RAB8B (RAB8B, member RAS oncogene family), Equus caballus [K9K4B2]

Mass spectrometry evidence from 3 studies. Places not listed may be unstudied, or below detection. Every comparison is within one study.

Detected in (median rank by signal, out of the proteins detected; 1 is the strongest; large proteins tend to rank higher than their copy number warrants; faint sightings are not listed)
• endometrium: #900 of 2000 (1 study)
• superficial digital flexor tendon: #1900 of 4600 (1 study)
• common digital extensor tendon: #1800 of 3800 (1 study)
• deep digital flexor tendon: #1900 of 3900 (1 study)
• right atrium: #2700 of 4800 (1 study)
• left atrium: #3000 of 4500 (1 study)
• right ventricle: #3100 of 4600 (1 study)